**Pseudomonas aeruginosa PA3094 – Probable transcriptional regulator**

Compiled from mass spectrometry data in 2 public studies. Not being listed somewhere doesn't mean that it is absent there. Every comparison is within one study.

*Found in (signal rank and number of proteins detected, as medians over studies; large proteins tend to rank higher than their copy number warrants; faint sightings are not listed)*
* cultured cells	no. 1900 of 2800 (1 study)

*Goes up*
* oxaborole-resistant mutant 11 vs wild type — Pseudomonas aeruginosa cultured in LB medium to early stationary phase — 1.9x (n=4)

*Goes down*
* hydrogen peroxide (2 h) vs untreated 2 h control — Pseudomonas aeruginosa clinical isolate LESB58 grown in cation-adjusted Mueller-Hinton broth — 4.9x (n=4)